## SH3GLB2, Endophilin-B2 in Homo sapiens (entries 1 to 269 of 807)

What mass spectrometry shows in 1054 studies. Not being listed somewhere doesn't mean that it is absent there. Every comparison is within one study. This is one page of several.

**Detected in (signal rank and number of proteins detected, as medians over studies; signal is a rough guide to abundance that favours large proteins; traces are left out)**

reticulocytes | #91 of 1200 (1 study)
bone marrow reticulocytes | #130 of 1700 (1 study)
red blood cells | #140 of 800 (4 studies, 36 to 610)
temporal cortex | #400 of 4800 (2 studies, 380 to 410)
cerebral cortex | #530 of 5500 (5 studies, 490 to 1300)
frontal cortex | #440 of 3500 (6 studies, 170 to 750)
hippocampus | #480 of 4100 (3 studies, 260 to 590)
middle temporal gyrus | #440 of 3200 (1 study)
motor cortex | #450 of 3000 (1 study)
dorsolateral prefrontal cortex | #450 of 2800 (1 study)
premotor cortex | #510 of 3700 (1 study)
sensorimotor cortex | #510 of 3200 (1 study)
RPMI-8226 cells | #640 of 4900 (3 studies, 430 to 860)
substantia nigra | #550 of 3200 (4 studies, 420 to 1400)
oocytes | #430 of 1900 (1 study)
SNU-423 cells | #820 of 6600 (1 study)
COR-L24 cells | #930 of 8500 (1 study)
brain | #710 of 4700 (5 studies, 360 to 2200)
brain parenchyma | #250 of 570 (1 study)
AMO-1 cells | #670 of 3900 (2 studies, 490 to 850)
colon submucosa/wall | #590 of 3000 (1 study)
cerebellum | #670 of 3700 (5 studies, 440 to 1400)
HMy2.C1R cells | #980 of 7700 (1 study)
MM.1S cells | #860 of 5600 (8 studies, middle half 730 to 1200)
bone marrow plasma cells | #810 of 4900 (2 studies, 720 to 900)
temporal lobe | #710 of 3800 (1 study)
skin organoid epidermis | #1000 of 7100 (1 study)
parietal cortex | #730 of 3700 (1 study)
amnion | #550 of 2100 (1 study)
olfactory bulb | #650 of 2700 (1 study)
cancer cell lines | #1000 of 6900 (2 studies, 990 to 1100)
blood | #560 of 2000 (2 studies, 170 to 950)
dentate gyrus | #880 of 4900 (1 study)
stem cell-derived islets | #870 of 4700 (1 study)
cerebellar cortex | #490 of 1500 (1 study)
placenta barrier model | #1100 of 7000 (1 study)
LS1034 cells | #1100 of 7900 (1 study)
OE19 cells | #740 of 3200 (1 study)
OPM-2 cells | #1200 of 8100 (1 study)
luminal progenitor cells | #990 of 5800 (1 study)
EBC-1 cells | #930 of 5000 (2 studies, 820 to 1000)
occipital cortex | #810 of 3800 (1 study)
SK-OV-3 cells | #810 of 3400 (6 studies, 440 to 1300)
germinal vesicle oocytes | #1100 of 6000 (1 study)
prostate cancer organoids | #1200 of 7100 (1 study)
organotypic epidermis | #1200 of 6700 (1 study)
2-cell embryo | #1100 of 6100 (1 study)
tear fluid | #740 of 2700 (6 studies, 470 to 1100)
KMS-34 cells | #980 of 4700 (1 study)
infected red blood cells (Plasmodium falciparum with Homo sapiens) | #620 of 1900 (1 study)
HaCaT cells | #900 of 3900 (7 studies, 510 to 2700)
RC-K8 cells | #1300 of 7800 (1 study)
LX-2 cells | #1200 of 7300 (2 studies, 850 to 1600)
T-ALL cells | #1300 of 7500 (1 study)
QBI-293 cells | #1200 of 7000 (1 study)
SK-BR-3 cells | #1100 of 5600 (3 studies, 31 to 2500)
LNCaP AI cells | #1200 of 6700 (1 study)
SKOV3-IP1 cells | #1200 of 6300 (1 study)
Panc 10.05 cells | #1100 of 5500 (1 study)
synovial membrane | #1300 of 7000 (1 study)
pelvis bone marrow | #1100 of 5500 (1 study)
pelvis | #1100 of 5400 (1 study)
NCI-H660 cells | #1500 of 9500 (1 study)
infrarenal aorta | #740 of 2300 (1 study)
MKN45 cells | #760 of 2400 (1 study)
iPSC-derived dopaminergic neurons | #1400 of 8800 (1 study)
trophoblast stem cells | #1100 of 5200 (2 studies, 1100 to 1200)
SNU-C5 cells (Homo sapiens with Escherichia coli) | #1500 of 9100 (1 study)
SNU-C5 cells | #1400 of 8000 (1 study)
MCF7 and T47D cells | #1300 of 7400 (1 study)
OECM-1 cells | #1300 of 6700 (1 study)
ocular surface | #630 of 1600 (1 study)
medulloblastoma tumor | #1400 of 8300 (1 study)
bronchial epithelial cells (Homo sapiens with Severe acute respiratory syndrome-related coronavirus) | #1200 of 5400 (1 study)
prefrontal cortex | #650 of 1600 (3 studies, 330 to 660)
vertebra bone marrow | #1200 of 5400 (1 study)
epidermis | #790 of 2400 (2 studies, 480 to 1100)
HCA2 fibroblasts | #710 of 2000 (1 study)
nasal secretions | #600 of 1400 (1 study)
choroid plexus organoids | #1300 of 6300 (1 study)
cortical organoids | #1100 of 4900 (4 studies, 810 to 1300)
VCaP cells | #1300 of 6300 (2 studies, 1200 to 1400)
memory T cells | #1200 of 5500 (1 study)
MCF7 cells | #1100 of 4400 (34 studies, middle half 740 to 1800)
BeWo b30 cells | #1000 of 4000 (1 study)
RKO cells | #1200 of 5600 (8 studies, middle half 1100 to 1400)
colon goblet cells | #1400 of 6800 (1 study)
trigeminal ganglion | #800 of 2300 (1 study)
MOLT-4 cells | #1200 of 5600 (2 studies, 1100 to 1400)
stratum corneum | #990 of 3500 (1 study)
JeKo-1 cells | #1200 of 5500 (1 study)
HCC1937 cells | #1100 of 4100 (1 study)
thrombus | #810 of 2300 (1 study)
colorectal cancer organoids | #1300 of 6200 (3 studies, 540 to 1800)
placental villi | #980 of 3200 (1 study)
bronchial epithelial cells (Homo sapiens with Severe acute respiratory syndrome coronavirus 2) | #1300 of 5400 (1 study)
H460 cells | #1400 of 6500 (1 study)
white matter | #780 of 2000 (6 studies, 370 to 1700)
bronchial epithelial cells | #1300 of 5500 (1 study)
vertebra | #1300 of 5700 (1 study)
A-498 cells | #1500 of 7400 (1 study)
telencephalic organoids | #1400 of 5900 (1 study)
GAMG cells | #1500 of 7000 (2 studies, 1100 to 1900)
CD4+ T cells | #1600 of 7700 (3 studies, 1500 to 4600)
CD4+CCR6+ T cells | #1300 of 5000 (1 study)
HPAF-II cells | #1300 of 4900 (1 study)
NCI-H1568 cells | #1500 of 7200 (1 study)
chorionic villi | #700 of 1500 (1 study)
skull bone marrow | #1200 of 4300 (1 study)
epidermis of skin equivalent | #1100 of 3700 (1 study)
exocrine pancreas | #1400 of 5800 (2 studies, 1300 to 1500)
NUGC-4 cells | #880 of 2300 (1 study)
ovarian clear cell carcinoma cells | #1400 of 6100 (1 study)
MKL-1 cells (Homo sapiens with Merkel cell polyomavirus) | #1100 of 3900 (1 study)
HEK293A cells | #1200 of 4400 (1 study)
pluripotent stem cell-derived neurons | #1200 of 4100 (1 study)
foreskin fibroblasts | #1600 of 7200 (1 study)
nasal epithelium ALI culture | #1200 of 4300 (1 study)
pancreatic neuroendocrine neoplasm | #1600 of 7000 (1 study)
MDA-MB-415 cells | #1200 of 4000 (1 study)
intrahepatic cholangiocarcinoma cell lines | #970 of 2700 (1 study)
pancreatic duct-like organoids | #1400 of 5200 (2 studies, 1200 to 1600)
esophagus | #1300 of 4600 (4 studies, 530 to 2100)
peripheral blood mononuclear cells | #1500 of 5900 (5 studies, 820 to 1900)
PNT1A cells | #1400 of 5300 (1 study)
nasal epithelium ALI culture (Homo sapiens with Severe acute respiratory syndrome coronavirus 2) | #1300 of 4300 (1 study)
MFM223 and MDA-MB-231 cells | #1600 of 6900 (1 study)
PSN1 cells | #1800 of 8900 (1 study)
cancer-associated fibroblasts | #1600 of 6700 (2 studies, 1400 to 1800)
MDA-MB-436 cells | #790 of 1600 (1 study)
SaOS-2 cells | #1400 of 5400 (2 studies, 1200 to 1600)
bronchoalveolar lavage fluid | #1300 of 4600 (1 study)
blood platelets | #1100 of 3200 (3 studies, 1100 to 1200)
naive T cells | #1500 of 5400 (1 study)
B-ALL cells | #850 of 1800 (1 study)
pheochromocytoma cells | #1200 of 3600 (1 study)
ACH-3P cells | #1000 of 2600 (1 study)
OE33 cells | #1200 of 3700 (1 study)
nasal mucosa | #1300 of 4000 (1 study)
iPSC-derived midbrain dopaminergic neurons | #1700 of 6800 (2 studies)
NB1 cells | #1900 of 8300 (2 studies, 1200 to 2600)
T47D cells | #1400 of 4300 (8 studies, middle half 1100 to 1600)
glioblastoma tumor | #1200 of 3100 (1 study)
cerebral organoids | #1600 of 6100 (7 studies, 920 to 2700)
Ishikawa cells | #1700 of 6800 (1 study)
sputum | #900 of 1800 (1 study)
SW480 cells | #1800 of 6900 (7 studies, 1400 to 2900)
meninges | #1100 of 2800 (2 studies, 700 to 1500)
induced neurons | #1600 of 5900 (5 studies, 1300 to 2000)
regulatory T cells | #1200 of 3100 (1 study)
MCF7-TR cells | #1200 of 3100 (1 study)
retinal pigment epithelium | #1800 of 7100 (1 study)
OVCAR-8 cells | #1700 of 6300 (2 studies, 1400 to 2000)
dermis | #1100 of 2500 (2 studies, 650 to 1500)
craniopharyngioma | #1300 of 3600 (1 study)
right atrial appendage | #1400 of 3900 (1 study)
colon | #1400 of 4400 (7 studies, 730 to 2100)
LS180 cells | #2300 of 11000 (1 study)
medulloblastoma | #1900 of 7700 (2 studies, 1400 to 2400)
aortic smooth muscle cells | #1600 of 5300 (1 study)
HEK293 Flp-In cells | #2000 of 8400 (1 study)
induced regulatory T cells | #1300 of 3500 (1 study)
BT-549 cells | #1800 of 7000 (3 studies, 690 to 2000)
dermal microvascular endothelial cells | #1800 of 6700 (2 studies, 1300 to 2300)
platelets | #1300 of 3500 (5 studies, 1100 to 1500)
low-grade serous ovarian carcinoma cell lines | #1600 of 5500 (1 study)
thoracic aorta | #1800 of 6800 (1 study)
mammary epithelial and breast cancer cell lines | #1400 of 4300 (1 study)
SH-SY5Y cells | #1900 of 7500 (12 studies, middle half 1500 to 2600)
HFFF-TERT fibroblasts | #1800 of 6900 (2 studies, 1700 to 1900)
naive B cells | #1300 of 3300 (2 studies, 1100 to 1500)
pericytes (Homo sapiens with Human immunodeficiency virus 1 with Severe acute respiratory syndrome coronavirus 2) | #1800 of 6500 (1 study)
mobilized peripheral blood CD34+ cells | #2000 of 8300 (1 study)
embryoid bodies | #1900 of 7200 (1 study)
OCI-Ly1 cells | #2000 of 7900 (1 study)
RS4;11 cells | #1700 of 5800 (1 study)
urothelial tumor cells | #1400 of 3700 (1 study)
imBMEP-A cells | #1300 of 3500 (1 study)
OKF6/TERT1 cells | #1400 of 4100 (1 study)
iPSC-derived astrocytes (Homo sapiens with JC polyomavirus) | #2000 of 7600 (1 study)
THP-1 macrophages (Homo sapiens with Vaccinia virus) | #1900 of 7200 (1 study)
CD4+ CAR-T cells | #1600 of 5100 (1 study)
urothelial tumoroids | #1400 of 3800 (1 study)
conventional CD4+ T cells | #1200 of 3000 (1 study)
U-87 MG cells | #1900 of 7400 (3 studies, 1900 to 2800)
blood neutrophils | #1400 of 4000 (6 studies, 1300 to 2500)
MAST109 cells | #2100 of 8700 (1 study)
iPSC-derived microglia | #1900 of 6700 (2 studies, 1000 to 2700)
iPSC-derived neuronal cells | #2000 of 7600 (1 study)
saliva | #790 of 1200 (1 study)
kidney cortex | #1400 of 3600 (2 studies, 600 to 2100)
HFFF2 cells | #1900 of 6700 (1 study)
iPSC-derived myoblasts | #1700 of 5700 (1 study)
B cells | #1200 of 2900 (3 studies, 1000 to 1500)
subcutaneous adipose tissue | #1600 of 4800 (2 studies, 1400 to 1800)
Mast97 cells | #2200 of 8700 (1 study)
coronary artery endothelial cells | #1600 of 4700 (3 studies, 1000 to 2300)
brain organoids (Homo sapiens with Oropouche virus) | #1700 of 5200 (1 study)
giant cell tumor of bone cells | #1900 of 7000 (1 study)
HFFF-TERT fibroblasts (Homo sapiens with Vaccinia virus) | #1900 of 6900 (2 studies, 1800 to 2100)
cortical neurons | #1100 of 2200 (1 study)
LNCaP cells | #1600 of 5000 (8 studies, middle half 1300 to 1800)
carotid atherosclerotic plaque | #1300 of 3000 (2 studies, 1100 to 1500)
placental villi (Homo sapiens with Zika virus) | #1300 of 3200 (1 study)
LP-1 cells | #2100 of 8100 (1 study)
high-grade glioma | #1600 of 4600 (1 study)
osteosarcoma cells | #2000 of 7100 (1 study)
brainstem organoids | #1300 of 3000 (1 study)
OV81.2 cells | #2000 of 7200 (1 study)
pancreatic β-like cell spheroids | #1100 of 2400 (1 study)
Flp-In T-REx 293 cells | #2200 of 8300 (1 study)
BJ-5ta cells | #1900 of 6400 (1 study)
embryonic stem cells | #2300 of 9000 (3 studies, 2000 to 2900)
iPSC-derived neurons | #2000 of 6900 (5 studies, 1500 to 2400)
glomerulus | #1300 of 2900 (2 studies, 1100 to 1500)
KCNR cells | #2200 of 8700 (1 study)
MD55A3 cells | #2100 of 7700 (1 study)
hTERT RPE-1 cells | #2000 of 7100 (3 studies, 1600 to 2400)
intestinal organoid monolayers (Homo sapiens with microbial community) | #1900 of 6300 (1 study)
CD3+ T cells | #1300 of 3100 (1 study)
T24 cells | #1800 of 5700 (3 studies, 1700 to 1900)
meningioma | #1100 of 2100 (1 study)
thymus | #1300 of 3100 (1 study)
hESC-derived organoids | #2000 of 7200 (1 study)
pericytes (Homo sapiens with Severe acute respiratory syndrome coronavirus 2) | #1900 of 6500 (1 study)
femoral artery | #1500 of 3600 (1 study)
esophageal epithelium | #1200 of 2500 (1 study)
KM12C cells | #2000 of 6800 (1 study)
EGI-1 cells | #1800 of 5800 (1 study)
intestinal epithelial cell monolayers | #1800 of 5500 (1 study)
paraganglioma | #1400 of 3500 (1 study)
osteoblasts | #2000 of 7100 (1 study)
neutrophils | #1300 of 3000 (5 studies, 1100 to 1900)
HUVEC-CS cells | #1900 of 5900 (1 study)
gastric tumor tissue immune cells | #990 of 1600 (1 study)
SK-MEL-147 cells | #2200 of 8000 (1 study)
Hep3B2.1-7 cells | #2000 of 6600 (1 study)
NCI-H292 cells | #1900 of 6000 (1 study)
HT-29 cells | #2200 of 7500 (5 studies, 1400 to 3300)
MNT-1 cells | #1900 of 5800 (2 studies, 1600 to 2200)
skin | #1500 of 3600 (8 studies, middle half 1300 to 1700)
Purkinje cells | #1500 of 3400 (1 study)
jejunal enteroids | #2100 of 6700 (1 study)
leukemic stem/progenitor cells | #2200 of 7800 (1 study)
urinary bladder | #1700 of 4600 (1 study)
urothelial cells | #2200 of 7500 (1 study)
mitral valve | #1400 of 3000 (1 study)
urothelial cells (Homo sapiens with BK polyomavirus) | #2200 of 7500 (1 study)
Jurkat cells | #2000 of 6500 (14 studies, middle half 1600 to 2500)
glioblastoma cells | #2100 of 6800 (4 studies, 600 to 2700)
K029A cells | #2100 of 6600 (1 study)
ARPE-19 cells | #2100 of 6600 (2 studies, 1500 to 2600)
NCI-H1975 cells | #2300 of 7900 (1 study)
SW620 cells | #2100 of 6800 (3 studies, 1800 to 3400)
T2 cells | #1700 of 4700 (1 study)
H9 embryonic stem cells | #1700 of 4600 (1 study)
SQ20B cells | #1400 of 3200 (1 study)
ovarian tumor | #2200 of 7300 (3 studies, 1600 to 2800)
T cells | #1600 of 3700 (5 studies, 1200 to 2100)
kidney tubules | #1800 of 5000 (1 study)
triple-negative breast cancer cells | #1200 of 2300 (1 study)
NCI-H929 cells | #2400 of 8500 (1 study)
U251 cells | #2100 of 6600 (2 studies, 1800 to 2300)
cardiac endothelial cells | #2400 of 8400 (1 study)
IMR-90 cells | #2200 of 7500 (1 study)
hematopoietic stem cells | #1500 of 3500 (1 study)
SUM159PT cells | #1900 of 5600 (5 studies, 1700 to 3200)
microglia | #2200 of 7200 (1 study)
carotid artery | #1200 of 2200 (1 study)